## ROK family protein (SAOUHSC_00296), Staphylococcus aureus

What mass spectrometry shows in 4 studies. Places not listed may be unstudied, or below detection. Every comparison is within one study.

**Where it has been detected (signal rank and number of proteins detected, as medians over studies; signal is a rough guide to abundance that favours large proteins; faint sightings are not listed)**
• cultured cells [no. 890 of 1600 (3 studies, 850 to 970)]

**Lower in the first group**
• monensin-resistant mutant 3 vs susceptible parent strain [Staphylococcus aureus USA300 JE2 strains grown in Mueller-Hinton broth]: 1.4x (n=2)
• monensin-resistant mutant 4 vs susceptible parent strain [Staphylococcus aureus USA300 JE2 strains grown in Mueller-Hinton broth]: 1.5x (n=2)
• 3.13 µM I16 vs DMSO, exponential phase [Staphylococcus aureus NCTC 8325 cultures in exponential growth phase]: 1.5x (n=3)